== Toxoplasma gondii SAG-related sequence SRS16C (TGGT1_320180) ==

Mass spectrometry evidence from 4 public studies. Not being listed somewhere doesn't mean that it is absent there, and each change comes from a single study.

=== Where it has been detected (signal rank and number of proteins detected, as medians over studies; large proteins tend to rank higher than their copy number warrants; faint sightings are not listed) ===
* cultured cells — rank 930 of 2600 (1 study)
* tachyzoites — rank 1300 of 4400 (3 studies, 1000 to 1600)

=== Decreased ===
* RON13 knock-down vs parental ΔKu80 strain [extracellular RH ΔKu80 Toxoplasma gondii tachyzoites harvested from human foreskin fibroblast cultures]: 1.6x (n=4)